**Mus musculus NKAP-like protein (Nkapl)**

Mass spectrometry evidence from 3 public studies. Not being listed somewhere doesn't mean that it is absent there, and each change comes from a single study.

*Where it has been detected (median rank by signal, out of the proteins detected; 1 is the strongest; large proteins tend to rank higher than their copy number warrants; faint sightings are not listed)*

  RAW264.7 cells; no. 3100 of 4900 (1 study)
  round spermatids; no. 3800 of 7000 (1 study)
  testis; no. 5500 of 8400 (1 study)